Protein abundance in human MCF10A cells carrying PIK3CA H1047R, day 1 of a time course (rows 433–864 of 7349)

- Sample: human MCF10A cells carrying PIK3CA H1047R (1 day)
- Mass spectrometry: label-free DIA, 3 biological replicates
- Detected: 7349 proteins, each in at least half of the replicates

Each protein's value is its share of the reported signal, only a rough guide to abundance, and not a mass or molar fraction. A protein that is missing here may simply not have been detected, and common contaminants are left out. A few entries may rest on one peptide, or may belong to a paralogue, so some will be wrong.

rank	gene	accession	name	amount (ppm)
433	PRDX3	P30048	Thioredoxin-dependent peroxide reductase, mitochondrial	360
434	RNPEP	Q9H4A4	Aminopeptidase B	360
435	TRIM28	Q13263	Transcription intermediary factor 1-beta	360
436	YWHAG	P61981	14-3-3 protein gamma	360
437	S100A13	Q99584	Protein S100-A13	360
438	ACTR2	P61160	Actin-related protein 2	360
439	RPS28	P62857	Small ribosomal subunit protein eS28	360
440	SF3B1	O75533	Splicing factor 3B subunit 1	360
441	ZYX	Q15942	Zyxin	360
442	MAT2A	P31153	S-adenosylmethionine synthase isoform type-2	360
443	SF3B3	Q15393	Splicing factor 3B subunit 3	360
444	EIF2S3	P41091	Eukaryotic translation initiation factor 2 subunit 3	360
445	XPO1	O14980	Exportin-1	360
446	CAPZA1	P52907	F-actin-capping protein subunit alpha-1	360
447	RPL34	P49207	Large ribosomal subunit protein eL34	360
448	SCRIB	Q14160	Protein scribble homolog	360
449	H2BC12L	P57053	Histone H2B type F-S	360
450	ATP1A3	P13637	Sodium/potassium-transporting ATPase subunit alpha-3	360
451	PSMD1	Q99460	26S proteasome non-ATPase regulatory subunit 1	350
452	GMPS	P49915	GMP synthase [glutamine-hydrolyzing]	350
453	UQCRC2	P22695	Cytochrome b-c1 complex subunit 2, mitochondrial	350
454	TUBAL3	A6NHL2	Tubulin alpha chain-like 3	350
455	IPO7	O95373	Importin-7	350
456	JPT1	Q9UK76	Jupiter microtubule associated homolog 1	350
457	ABCE1	P61221	ATP-binding cassette sub-family E member 1	350
458	PEBP1	P30086	Phosphatidylethanolamine-binding protein 1	350
459	TOP1	P11387	DNA topoisomerase 1	350
460	HMGB1	P09429	High mobility group protein B1	350
461	ACO2	Q99798	Aconitate hydratase, mitochondrial	350
462	NUDC	Q9Y266	Nuclear migration protein nudC	340
463	RBMX	P38159	RNA-binding motif protein, X chromosome	340
464	GLO1	Q04760	Lactoylglutathione lyase	340
465	JUP	P14923	Junction plakoglobin	340
466	UQCRC1	P31930	Cytochrome b-c1 complex subunit 1, mitochondrial	340
467	FKBP1A	P62942	Peptidyl-prolyl cis-trans isomerase FKBP1A	340
468	NIBAN2	Q96TA1	Protein Niban 2	340
469	RSL1D1	O76021	Ribosomal L1 domain-containing protein 1	340
470	CALU	O43852	Calumenin	330
471	CAVIN1	Q6NZI2	Caveolae-associated protein 1	330
472	SLC4A2	P04920	Anion exchange protein 2	330
473	UBQLN1	Q9UMX0	Ubiquilin-1	330
474	EIF4H	Q15056	Eukaryotic translation initiation factor 4H	330
475	CAPG	P40121	Macrophage-capping protein	330
476	GLRX3	O76003	Glutaredoxin-3	330
477	CNDP2	Q96KP4	Cytosolic non-specific dipeptidase	320
478	EIF6	P56537	Eukaryotic translation initiation factor 6	320
479	TBCA	O75347	Tubulin-specific chaperone A	320
480	AHSA1	O95433	Activator of 90 kDa heat shock protein ATPase homolog 1	320
481	NME4	O00746	Nucleoside diphosphate kinase, mitochondrial	320
482	CAPN2	P17655	Calpain-2 catalytic subunit	320
483	CSTB	P04080	Cystatin-B	320
484	PSME3	P61289	Proteasome activator complex subunit 3	320
485	EIF5B	O60841	Eukaryotic translation initiation factor 5B	320
486	IARS2	Q9NSE4	Isoleucine--tRNA ligase, mitochondrial	320
487	ALDOC	P09972	Fructose-bisphosphate aldolase C	320
488	PSME1	Q06323	Proteasome activator complex subunit 1	320
489	CTNND1	O60716	Catenin delta-1	320
490	ALDH18A1	P54886	Delta-1-pyrroline-5-carboxylate synthase	320
491	GFPT1	Q06210	Glutamine--fructose-6-phosphate aminotransferase [isomerizing] 1	320
492	TXNDC5	Q8NBS9	Thioredoxin domain-containing protein 5	310
493	PSMC5	P62195	26S proteasome regulatory subunit 8	310
494	ABCB6	Q9NP58	ATP-binding cassette sub-family B member 6	310
495	YWHAQ	P27348	14-3-3 protein theta	310
496	YARS1	P54577	Tyrosine--tRNA ligase, cytoplasmic	310
497	ETFA	P13804	Electron transfer flavoprotein subunit alpha, mitochondrial	310
498	LARP1	Q6PKG0	La-related protein 1	310
499	AARS1	P49588	Alanine--tRNA ligase, cytoplasmic	310
500	PSMD7	P51665	26S proteasome non-ATPase regulatory subunit 7	310
501	LMAN2	Q12907	Vesicular integral-membrane protein VIP36	310
502	DARS1	P14868	Aspartate--tRNA ligase, cytoplasmic	310
503	UPF2	Q9HAU5	Regulator of nonsense transcripts 2	310
504	SLC7A5	Q01650	Large neutral amino acids transporter small subunit 1	310
505	MYBBP1A	Q9BQG0	Myb-binding protein 1A	310
506	KHSRP	Q92945	Far upstream element-binding protein 2	310
507	CAPNS1	P04632	Calpain small subunit 1	310
508	CPNE3	O75131	Copine-3	310
509	CDV3	Q9UKY7	Protein CDV3 homolog	310
510	LAD1	O00515	Ladinin-1	310
511	DBN1	Q16643	Drebrin	300
512	CSDE1	O75534	Cold shock domain-containing protein E1	300
513	KTN1	Q86UP2	Kinectin	300
514	PPP1CC	P36873	Serine/threonine-protein phosphatase PP1-gamma catalytic subunit	300
515	GOT1	P17174	Aspartate aminotransferase, cytoplasmic	300
516	PSMD12	O00232	26S proteasome non-ATPase regulatory subunit 12	300
517	RANGAP1	P46060	Ran GTPase-activating protein 1	300
518	PEDS1-UBE2V1	I3L0A0	HCG2044781	300
519	SNU13	A0A3B3IUA2	Ribonucloprotein	300
520	ITGA2	P17301	Integrin alpha-2	300
521	RAB5C	P51148	Ras-related protein Rab-5C	300
522	PRR5-ARHGAP8	B1AHC4	PRR5-ARHGAP8 readthrough	300
523	ATP6V1A	P38606	V-type proton ATPase catalytic subunit A	300
524	SRM	P19623	Spermidine synthase	300
525	NSUN2	Q08J23	RNA cytosine C(5)-methyltransferase NSUN2	300
526	RAB2A	P61019	Ras-related protein Rab-2A	300
527	PSMA2	P25787	Proteasome subunit alpha type-2	300
528	SUB1	P53999	Activated RNA polymerase II transcriptional coactivator p15	290
529	PSMB1	P20618	Proteasome subunit beta type-1	290
530	USP5	P45974	Ubiquitin carboxyl-terminal hydrolase 5	290
531	VAT1	Q99536	Synaptic vesicle membrane protein VAT-1 homolog	290
532	ETFB	P38117	Electron transfer flavoprotein subunit beta	290
533	PDXK	O00764	Pyridoxal kinase	290
534	DDB1	Q16531	DNA damage-binding protein 1	290
535	PSMC4	P43686	26S proteasome regulatory subunit 6B	290
536	SF3B2	Q13435	Splicing factor 3B subunit 2	290
537	RPS26	P62854	Small ribosomal subunit protein eS26	290
538	UBE2L3	P68036	Ubiquitin-conjugating enzyme E2 L3	290
539	EIF4G2	P78344	Eukaryotic translation initiation factor 4 gamma 2	290
540	DLST	P36957	Dihydrolipoyllysine-residue succinyltransferase component of 2-oxoglutarate dehydrogenase complex, mitochondrial	290
541	TPD52L2	O43399	Tumor protein D54	290
542	RAD23B	P54727	UV excision repair protein RAD23 homolog B	290
543	AK2	P54819	Adenylate kinase 2, mitochondrial	290
544	SH3BGRL3	Q9H299	SH3 domain-binding glutamic acid-rich-like protein 3	290
545	RANBP1	P43487	Ran-specific GTPase-activating protein	280
546	EIF3F	O00303	Eukaryotic translation initiation factor 3 subunit F	280
547	EIF3D	O15371	Eukaryotic translation initiation factor 3 subunit D	280
548	PAK2	Q13177	Serine/threonine-protein kinase PAK 2	280
549	DNM1L	O00429	Dynamin-1-like protein	280
550	HMGA1	P17096	High mobility group protein HMG-I/HMG-Y	280
551	TMSB4X	P62328	Thymosin beta-4	280
552	CDC42	P60953	Cell division control protein 42 homolog	280
553	PSMC6	P62333	26S proteasome regulatory subunit 10B	280
554	DDX17	Q92841	Probable ATP-dependent RNA helicase DDX17	270
555	NT5E	P21589	5'-nucleotidase	270
556	BZW1	Q7L1Q6	eIF5-mimic protein 2	270
557	PGM1	P36871	Phosphoglucomutase-1	270
558	ACACA	Q13085	Acetyl-CoA carboxylase 1	270
559	TFG	Q92734	Protein TFG	270
560	TPR	P12270	Nucleoprotein TPR	270
561	PFKM	P08237	ATP-dependent 6-phosphofructokinase, muscle type	270
562	PRMT1	Q99873	Protein arginine N-methyltransferase 1	270
563	IMMT	Q16891	MICOS complex subunit MIC60	270
564	DDT	P30046	D-dopachrome decarboxylase	270
565	CAPZB	P47756	F-actin-capping protein subunit beta	270
566	CMPK1	P30085	UMP-CMP kinase	270
567	WARS1	P23381	Tryptophan--tRNA ligase, cytoplasmic	270
568	OGDH	Q02218	2-oxoglutarate dehydrogenase complex component E1	270
569	ANXA4	P09525	Annexin A4	270
570	U2AF2	P26368	Splicing factor U2AF 65 kDa subunit	270
571	PUF60	Q9UHX1	Poly(U)-binding-splicing factor PUF60	270
572	DSG2	Q14126	Desmoglein-2	270
573	CYB5R3	P00387	NADH-cytochrome b5 reductase 3	270
574	PLOD2	O00469	Procollagen-lysine,2-oxoglutarate 5-dioxygenase 2	260
575	PRKCSH	K7ELL7	Glucosidase 2 subunit beta	260
576	EIF3H	O15372	Eukaryotic translation initiation factor 3 subunit H	260
577	ARPC3	O15145	Actin-related protein 2/3 complex subunit 3	260
578	DCTN2	Q13561	Dynactin subunit 2	260
579	SEPTIN2	Q15019	Septin-2	260
580	PSMD6	Q15008	26S proteasome non-ATPase regulatory subunit 6	260
581	TXNRD1	Q16881	Thioredoxin reductase 1, cytoplasmic	260
582	PDCD5	O14737	Programmed cell death protein 5	260
583	SRRM2	Q9UQ35	Serine/arginine repetitive matrix protein 2	260
584	UBAP2L	Q14157	Ubiquitin-associated protein 2-like	260
585	PDCD11	Q14690	Protein RRP5 homolog	260
586	EPS8L2	Q9H6S3	Epidermal growth factor receptor kinase substrate 8-like protein 2	260
587	RPL29	P47914	Large ribosomal subunit protein eL29	260
588	CAPRIN1	Q14444	Caprin-1	260
589	USP14	P54578	Ubiquitin carboxyl-terminal hydrolase 14	260
590	CKAP4	Q07065	Cytoskeleton-associated protein 4	260
591	RAC1	P63000	Ras-related C3 botulinum toxin substrate 1	260
592	TXNDC17	Q9BRA2	Thioredoxin domain-containing protein 17	260
593	ATP5F1C	P36542	ATP synthase F(1) complex subunit gamma, mitochondrial	260
594	AKR1A1	P14550	Aldo-keto reductase family 1 member A1	260
595	SKP1	P63208	S-phase kinase-associated protein 1	260
596	SFXN1	Q9H9B4	Sideroflexin-1	260
597	TNKS1BP1	Q9C0C2	182 kDa tankyrase-1-binding protein	260
598	ELAVL1	Q15717	ELAV-like protein 1	250
599	SUPT16H	Q9Y5B9	FACT complex subunit SPT16	250
600	STRAP	Q9Y3F4	Serine-threonine kinase receptor-associated protein	250
601	CYCS	P99999	Cytochrome c	250
602	IDE	P14735	Insulin-degrading enzyme	250
603	SORD	Q00796	Sorbitol dehydrogenase	250
604	UBR4	Q5T4S7	E3 ubiquitin-protein ligase UBR4	250
605	MYH10	P35580	Myosin-10	250
606	PSMB2	P49721	Proteasome subunit beta type-2	250
607	LETM1	O95202	Mitochondrial proton/calcium exchanger protein	250
608	UPF1	Q92900	Regulator of nonsense transcripts 1	250
609	CTPS1	P17812	CTP synthase 1	250
610	IPO4	Q8TEX9	Importin-4	250
611	DNM2	P50570	Dynamin-2	250
612	ACAT1	P24752	Acetyl-CoA acetyltransferase, mitochondrial	250
613	VAPA	Q9P0L0	Vesicle-associated membrane protein-associated protein A	250
614	NAA15	Q9BXJ9	N-alpha-acetyltransferase 15, NatA auxiliary subunit	250
615	RAB14	P61106	Ras-related protein Rab-14	250
616	ASNS	P08243	Asparagine synthetase [glutamine-hydrolyzing]	240
617	PSMA5	P28066	Proteasome subunit alpha type-5	240
618	MT-CO2	P00403	Cytochrome c oxidase subunit 2	240
619	HNRNPF	P52597	Heterogeneous nuclear ribonucleoprotein F	240
620	PSME2	Q9UL46	Proteasome activator complex subunit 2	240
621	ADAR	P55265	Double-stranded RNA-specific adenosine deaminase	240
622	PCNA	P12004	Proliferating cell nuclear antigen	240
623	A0A1W2PNV4	A0A1W2PNV4	Actin-related protein 2/3 complex subunit 1A	240
624	ACAT2	Q9BWD1	Acetyl-CoA acetyltransferase, cytosolic	240
625	ATAD3A	Q9NVI7	ATPase family AAA domain-containing protein 3A	240
626	EIF4A3	P38919	Eukaryotic initiation factor 4A-III	240
627	GTF2I	P78347	General transcription factor II-I	240
628	GSPT1	P15170	Eukaryotic peptide chain release factor GTP-binding subunit ERF3A	240
629	FLII	Q13045	Protein flightless-1 homolog	240
630	SOD1	P00441	Superoxide dismutase [Cu-Zn]	240
631	ATP1B3	P54709	Sodium/potassium-transporting ATPase subunit beta-3	240
632	ESD	P10768	S-formylglutathione hydrolase	240
633	FDFT1	P37268	Squalene synthase	240
634	CLUH	A0A494C0R8	Clustered mitochondria protein homolog	240
635	RNH1	P13489	Ribonuclease inhibitor	240
636	FKBP5	Q13451	Peptidyl-prolyl cis-trans isomerase FKBP5	240
637	RAB18	Q9NP72	Ras-related protein Rab-18	230
638	AIMP1	Q12904	Aminoacyl tRNA synthase complex-interacting multifunctional protein 1	230
639	PSMA6	P60900	Proteasome subunit alpha type-6	230
640	COX4I1	P13073	Cytochrome c oxidase subunit 4 isoform 1, mitochondrial	230
641	PSMA4	P25789	Proteasome subunit alpha type-4	230
642	TGFBI	Q15582	Transforming growth factor-beta-induced protein ig-h3	230
643	CAST	A0A0C4DGB5	Calpain inhibitor	230
644	SARS1	P49591	Serine--tRNA ligase, cytoplasmic	230
645	EIF3I	Q13347	Eukaryotic translation initiation factor 3 subunit I	230
646	ATP5PD	O75947	ATP synthase peripheral stalk subunit d, mitochondrial	230
647	DLD	P09622	Dihydrolipoyl dehydrogenase, mitochondrial	230
648	UBE4B	O95155	Ubiquitin conjugation factor E4 B	230
649	MARS1	P56192	Methionine--tRNA ligase, cytoplasmic	230
650	COX5A	P20674	Cytochrome c oxidase subunit 5A, mitochondrial	230
651	FUS	P35637	RNA-binding protein FUS	230
652	HUWE1	Q7Z6Z7	E3 ubiquitin-protein ligase HUWE1	230
653	TREML2	Q5T2D2	Trem-like transcript 2 protein	220
654	KPNA2	P52292	Importin subunit alpha-1	220
655	LAP3	P28838	Cytosol aminopeptidase	220
656	CDC37	Q16543	Hsp90 co-chaperone Cdc37	220
657	HSD17B10	Q99714	3-hydroxyacyl-CoA dehydrogenase type-2	220
658	TUBB4A	P04350	Tubulin beta-4A chain	220
659	PRPF4	O43172	U4/U6 small nuclear ribonucleoprotein Prp4	220
660	EIF3G	O75821	Eukaryotic translation initiation factor 3 subunit G	220
661	MRPL3	P09001	Large ribosomal subunit protein uL3m	220
662	ANXA11	P50995	Annexin A11	220
663	TRIM29	Q14134	Tripartite motif-containing protein 29	220
664	DPP3	Q9NY33	Dipeptidyl peptidase 3	220
665	TMOD3	Q9NYL9	Tropomodulin-3	220
666	PTPN1	P18031	Tyrosine-protein phosphatase non-receptor type 1	220
667	BAG3	O95817	BAG family molecular chaperone regulator 3	220
668	FBL	P22087	rRNA 2'-O-methyltransferase fibrillarin	220
669	SNRNP70	P08621	U1 small nuclear ribonucleoprotein 70 kDa	220
670	RAB1A	P62820	Ras-related protein Rab-1A	220
671	APEH	P13798	Acylamino-acid-releasing enzyme	220
672	TMED10	P49755	Transmembrane emp24 domain-containing protein 10	220
673	VPS35	Q96QK1	Vacuolar protein sorting-associated protein 35	220
674	NOP2	P46087	28S rRNA (cytosine(4447)-C(5))-methyltransferase	220
675	ECPAS	Q5VYK3	Proteasome adapter and scaffold protein ECM29	210
676	HMGCS1	Q01581	Hydroxymethylglutaryl-CoA synthase, cytoplasmic	210
677	DSTN	P60981	Destrin	210
678	RPS21	P63220	Small ribosomal subunit protein eS21	210
679	CAV1	Q03135	Caveolin-1	210
680	LIMA1	Q9UHB6	LIM domain and actin-binding protein 1	210
681	ACTR1A	P61163	Alpha-centractin	210
682	ATL3	Q6DD88	Atlastin-3	210
683	GTPBP4	Q9BZE4	GTP-binding protein 4	210
684	JPT2	Q9H910	Jupiter microtubule associated homolog 2	210
685	ZNF598	Q86UK7	E3 ubiquitin-protein ligase ZNF598	210
686	NAP1L4	Q99733	Nucleosome assembly protein 1-like 4	210
687	NDUFS1	P28331	NADH-ubiquinone oxidoreductase 75 kDa subunit, mitochondrial	210
688	RAP1B	P61224	Ras-related protein Rap-1b	210
689	TNC	P24821	Tenascin	210
690	USO1	O60763	General vesicular transport factor p115	210
691	EIF2A	Q9BY44	Eukaryotic translation initiation factor 2A	210
692	ACSL3	O95573	Fatty acid CoA ligase Acsl3	210
693	MAPRE1	Q15691	Microtubule-associated protein RP/EB family member 1	210
694	UQCRFS1	P47985	Cytochrome b-c1 complex subunit Rieske, mitochondrial	210
695	TMEM33	P57088	Transmembrane protein 33	210
696	EHD2	Q9NZN4	EH domain-containing protein 2	200
697	PKP3	Q9Y446	Plakophilin-3	200
698	RPL30	P62888	Large ribosomal subunit protein eL30	200
699	SRSF7	Q16629	Serine/arginine-rich splicing factor 7	200
700	ITGA3	P26006	Integrin alpha-3	200
701	PRRC2C	E7EPN9	Protein PRRC2C	200
702	RBBP7	Q16576	Histone-binding protein RBBP7	200
703	PSMB5	P28074	Proteasome subunit beta type-5	200
704	PAFAH1B2	P68402	Platelet-activating factor acetylhydrolase IB subunit alpha2	200
705	GFUS	Q13630	GDP-L-fucose synthase	200
706	DST	Q03001	Dystonin	200
707	STX5	Q13190	Syntaxin-5	200
708	TWF1	Q12792	Twinfilin-1	200
709	GPD2	P43304	Glycerol-3-phosphate dehydrogenase, mitochondrial	200
710	PSMD8	R4GMR5	26S proteasome non-ATPase regulatory subunit 8	200
711	CKAP5	Q14008	Cytoskeleton-associated protein 5	200
712	ADSS2	P30520	Adenylosuccinate synthetase isozyme 2	200
713	RANBP2	P49792	E3 SUMO-protein ligase RanBP2	200
714	SAR1B	Q9Y6B6	Small COPII coat GTPase SAR1B	200
715	CRLF3	Q8IUI8	Cytokine receptor-like factor 3	200
716	TNPO1	Q92973	Transportin-1	200
717	RECQL	P46063	ATP-dependent DNA helicase Q1	200
718	GLUD2	P49448	Glutamate dehydrogenase 2, mitochondrial	200
719	CTNNB1	P35222	Catenin beta-1	200
720	PNPT1	Q8TCS8	Polyribonucleotide nucleotidyltransferase 1, mitochondrial	200
721	RCN1	Q15293	Reticulocalbin-1	200
722	YWHAH	Q04917	14-3-3 protein eta	200
723	TRIM25	Q14258	E3 ubiquitin/ISG15 ligase TRIM25	200
724	LMNB2	Q03252	Lamin-B2	200
725	CLTB	P09497	Clathrin light chain B	200
726	PRPF19	Q9UMS4	Pre-mRNA-processing factor 19	200
727	UBE2K	P61086	Ubiquitin-conjugating enzyme E2 K	200
728	NEDD8	Q15843	Ubiquitin-like protein NEDD8	200
729	NOMO3/NOMO2	P69849	BOS complex subunit NOMO3	200
730	SNRPD2	P62316	Small nuclear ribonucleoprotein Sm D2	200
731	PSAT1	Q9Y617	Phosphoserine aminotransferase	200
732	PGM3	O95394	Phosphoacetylglucosamine mutase	200
733	SSBP1	Q04837	Single-stranded DNA-binding protein, mitochondrial	200
734	EEA1	Q15075	Early endosome antigen 1	200
735	PLOD3	O60568	Multifunctional procollagen lysine hydroxylase and glycosyltransferase LH3	190
736	PSMB6	P28072	Proteasome subunit beta type-6	190
737	ADH5	P11766	Alcohol dehydrogenase class-3	190
738	ERP29	P30040	Endoplasmic reticulum resident protein 29	190
739	MAP7D1	Q3KQU3	MAP7 domain-containing protein 1	190
740	UBA6	A0AVT1	Ubiquitin-like modifier-activating enzyme 6	190
741	PFDN2	Q9UHV9	Prefoldin subunit 2	190
742	PSMA3	P25788	Proteasome subunit alpha type-3	190
743	PABPC4	A0A7I2V4L7	Polyadenylate-binding protein 4	190
744	EHD4	Q9H223	EH domain-containing protein 4	190
745	PDLIM1	O00151	PDZ and LIM domain protein 1	190
746	ATP6V1B2	P21281	V-type proton ATPase subunit B, brain isoform	190
747	EIF2S2	P20042	Eukaryotic translation initiation factor 2 subunit 2	190
748	VPS4B	O75351	Vacuolar protein sorting-associated protein 4B	190
749	GUK1	B1ANH0	Guanylate kinase	190
750	SLC1A5	Q15758	Neutral amino acid transporter B(0)	190
751	OTUB1	Q96FW1	Ubiquitin thioesterase OTUB1	190
752	SEC23B	Q15437	Protein transport protein Sec23B	190
753	CAPZA2	P47755	F-actin-capping protein subunit alpha-2	190
754	LMNB1	P20700	Lamin-B1	190
755	GRPEL1	Q9HAV7	GrpE protein homolog 1, mitochondrial	190
756	CRYBG1	Q9Y4K1	Beta/gamma crystallin domain-containing protein 1	190
757	HSP90AB2P	Q58FF8	Putative heat shock protein HSP 90-beta 2	190
758	TJP2	Q9UDY2	Tight junction protein 2	190
759	SNRPB/SNRPN	P14678	Small nuclear ribonucleoprotein-associated proteins B and B'	190
760	PSMB3	P49720	Proteasome subunit beta type-3	190
761	COX5B	P10606	Cytochrome c oxidase subunit 5B, mitochondrial	190
762	LRRC47	Q8N1G4	Leucine-rich repeat-containing protein 47	190
763	MAP2K1	Q02750	Dual specificity mitogen-activated protein kinase kinase 1	190
764	SNRNP40	Q96DI7	U5 small nuclear ribonucleoprotein 40 kDa protein	190
765	HMOX2	P30519	Heme oxygenase 2	190
766	MOGS	Q13724	Mannosyl-oligosaccharide glucosidase	180
767	GEMIN5	Q8TEQ6	Gem-associated protein 5	180
768	IL18	Q14116	Interleukin-18	180
769	SNRPD3	P62318	Small nuclear ribonucleoprotein Sm D3	180
770	HSPA4L	O95757	Heat shock 70 kDa protein 4L	180
771	GLS	O94925	Glutaminase kidney isoform, mitochondrial	180
772	NUMA1	Q14980	Nuclear mitotic apparatus protein 1	180
773	NOP56	O00567	Nucleolar protein 56	180
774	BAIAP2	Q9UQB8	BAR/IMD domain-containing adapter protein 2	180
775	PRMT5	O14744	Protein arginine N-methyltransferase 5	180
776	ARHGAP1	Q07960	Rho GTPase-activating protein 1	180
777	MYO5A	Q9Y4I1	Unconventional myosin-Va	180
778	RTRAF	Q9Y224	RNA transcription, translation and transport factor protein	180
779	SSRP1	Q08945	FACT complex subunit SSRP1	180
780	MMUT	P22033	Methylmalonyl-CoA mutase, mitochondrial	180
781	NSDHL	Q15738	Sterol-4-alpha-carboxylate 3-dehydrogenase, decarboxylating	180
782	PCMT1	P22061	Protein-L-isoaspartate(D-aspartate) O-methyltransferase	180
783	DHX30	Q7L2E3	ATP-dependent RNA helicase DHX30	180
784	SLK	Q9H2G2	STE20-like serine/threonine-protein kinase	180
785	AK4	P27144	Adenylate kinase 4, mitochondrial	180
786	NAT10	Q9H0A0	RNA cytidine acetyltransferase	180
787	SEPTIN7	Q16181	Septin-7	180
788	SNRPA	P09012	U1 small nuclear ribonucleoprotein A	180
789	PPP2CB	P62714	Serine/threonine-protein phosphatase 2A catalytic subunit beta isoform	180
790	KHDRBS1	Q07666	KH domain-containing, RNA-binding, signal transduction-associated protein 1	180
791	CAB39	Q9Y376	Calcium-binding protein 39	180
792	SSR4	P51571	Translocon-associated protein subunit delta	180
793	DLAT	P10515	Dihydrolipoyllysine-residue acetyltransferase component of pyruvate dehydrogenase complex, mitochondrial	180
794	EIF4B	P23588	Eukaryotic translation initiation factor 4B	180
795	TJP1	Q07157	Tight junction protein 1	180
796	SEC24C	P53992	Protein transport protein Sec24C	180
797	TNS4	Q8IZW8	Tensin-4	170
798	CYFIP1	Q7L576	Cytoplasmic FMR1-interacting protein 1	170
799	ALDH9A1	P49189	4-trimethylaminobutyraldehyde dehydrogenase	170
800	PSMD14	O00487	26S proteasome non-ATPase regulatory subunit 14	170
801	AP1B1	Q10567	AP-1 complex subunit beta-1	170
802	UGGT1	Q9NYU2	UDP-glucose:glycoprotein glucosyltransferase 1	170
803	PREP	P48147	Prolyl endopeptidase	170
804	PGM2	Q96G03	Phosphopentomutase	170
805	PITRM1	Q5JRX3	Presequence protease, mitochondrial	170
806	DCTN1	E7EX90	Dynactin subunit 1	170
807	LMAN1	P49257	Protein ERGIC-53	170
808	SLC25A24	Q6NUK1	Mitochondrial adenyl nucleotide antiporter SLC25A24	170
809	TMPO	P42167	Lamina-associated polypeptide 2, isoforms beta/gamma	170
810	STAU1	O95793	Double-stranded RNA-binding protein Staufen homolog 1	170
811	YBX3	P16989	Y-box-binding protein 3	170
812	CARS1	P49589	Cysteine--tRNA ligase, cytoplasmic	170
813	DPYSL2	A0A1C7CYX9	Dihydropyrimidinase-related protein 2	170
814	SERPINB1	P30740	Leukocyte elastase inhibitor	170
815	CCAR2	Q8N163	Cell cycle and apoptosis regulator protein 2	170
816	DNAJA1	P31689	DnaJ homolog subfamily A member 1	170
817	NUP93	Q8N1F7	Nuclear pore complex protein Nup93	170
818	ERP44	Q9BS26	Endoplasmic reticulum resident protein 44	170
819	ME1	P48163	NADP-dependent malic enzyme	170
820	EMC1	Q8N766	ER membrane protein complex subunit 1	170
821	PDLIM5	Q96HC4	PDZ and LIM domain protein 5	170
822	SNX3	O60493	Sorting nexin-3	170
823	BLVRA	P53004	Biliverdin reductase A	170
824	UCHL5	Q9Y5K5	Ubiquitin carboxyl-terminal hydrolase isozyme L5	170
825	SLC26A6	Q9BXS9	Solute carrier family 26 member 6	170
826	UNC45A	Q9H3U1	Protein unc-45 homolog A	170
827	GRSF1	Q12849	G-rich sequence factor 1	170
828	MAP2K2	P36507	Dual specificity mitogen-activated protein kinase kinase 2	170
829	SBDS	Q9Y3A5	Ribosome maturation protein SBDS	170
830	RBM14	Q96PK6	RNA-binding protein 14	170
831	CYRIB	Q9NUQ9	CYFIP-related Rac1 interactor B	170
832	SLC25A13	Q9UJS0	Electrogenic aspartate/glutamate antiporter SLC25A13, mitochondrial	170
833	ASCC3	Q8N3C0	Activating signal cointegrator 1 complex subunit 3	170
834	FARSB	Q9NSD9	Phenylalanine--tRNA ligase beta subunit	170
835	AK1	P00568	Adenylate kinase isoenzyme 1	170
836	GPX1	P07203	Glutathione peroxidase 1	170
837	SQSTM1	Q13501	Sequestosome-1	170
838	ATP5PB	P24539	ATP synthase peripheral stalk subunit b, mitochondrial	160
839	EIF3M	Q7L2H7	Eukaryotic translation initiation factor 3 subunit M	160
840	AIMP2	Q13155	Aminoacyl tRNA synthase complex-interacting multifunctional protein 2	160
841	STAT1	P42224	Signal transducer and activator of transcription 1-alpha/beta	160
842	TAF15	Q92804	TATA-binding protein-associated factor 2N	160
843	ABCF1	Q8NE71	ATP-binding cassette sub-family F member 1	160
844	DECR1	Q16698	2,4-dienoyl-CoA reductase [(3E)-enoyl-CoA-producing], mitochondrial	160
845	RCC1	P18754	Regulator of chromosome condensation	160
846	SF1	Q15637	Splicing factor 1	160
847	ERO1A	Q96HE7	ERO1-like protein alpha	160
848	API5	Q9BZZ5	Apoptosis inhibitor 5	160
849	SRPRA	P08240	Signal recognition particle receptor subunit alpha	160
850	BCAP31	P51572	B-cell receptor-associated protein 31	160
851	PSMF1	Q92530	Proteasome inhibitor PI31 subunit	160
852	RHOA	P61586	Transforming protein RhoA	160
853	SF3A1	Q15459	Splicing factor 3A subunit 1	160
854	MGST1	P10620	Microsomal glutathione S-transferase 1	160
855	NANS	Q9NR45	N-acetylneuraminate-9-phosphate synthase	160
856	ALDH7A1	P49419	Alpha-aminoadipic semialdehyde dehydrogenase	160
857	FARSA	Q9Y285	Phenylalanine--tRNA ligase alpha subunit	160
858	CALD1	E7EX44	Caldesmon	160
859	GGH	Q92820	Gamma-glutamyl hydrolase	160
860	MACROH2A2	Q9P0M6	Core histone macro-H2A.2	160
861	SEC13	P55735	Protein SEC13 homolog	160
862	SSR1	P43307	Translocon-associated protein subunit alpha	160
863	PDHB	P11177	Pyruvate dehydrogenase E1 component subunit beta, mitochondrial	160
864	NNMT	P40261	Nicotinamide N-methyltransferase	160